Cavia porcellus ITSN1 (Intersectin 1)

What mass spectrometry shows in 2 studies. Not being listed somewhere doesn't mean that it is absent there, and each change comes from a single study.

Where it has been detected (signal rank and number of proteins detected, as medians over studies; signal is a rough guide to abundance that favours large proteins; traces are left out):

sclera — rank 470 of 6100 (1 study)
choroid — rank 540 of 6700 (1 study)
retina — rank 700 of 6600 (1 study)

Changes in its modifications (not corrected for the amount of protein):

S315 phosphorylation (XP_023416585.1): left ventricle free wall of guinea pig hearts | aortic constriction plus isoproterenol heart failure vs sham control | 1.3-fold higher (n=4)